**PP_1763 (Oxidoreductase, short chain dehydrogenase/reductase family) in Pseudomonas putida**

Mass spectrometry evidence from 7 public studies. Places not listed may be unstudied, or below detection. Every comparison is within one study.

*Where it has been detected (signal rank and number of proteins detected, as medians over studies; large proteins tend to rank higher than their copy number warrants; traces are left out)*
cultured cells — rank 810 of 1800 (7 studies, 500 to 1000)

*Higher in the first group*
Pseudomonas putida KT2440 engineered strain 2595; 48 h vs 8 h in deepwell plates: 1.8-fold (n=3)
Pseudomonas putida KT2440 engineered strain 2595; 24 h vs 8 h in tubes: 1.5-fold (n=3)
Pseudomonas putida KT2440 engineered strain 2595; 48 h vs 8 h in tubes: 1.5-fold (n=3)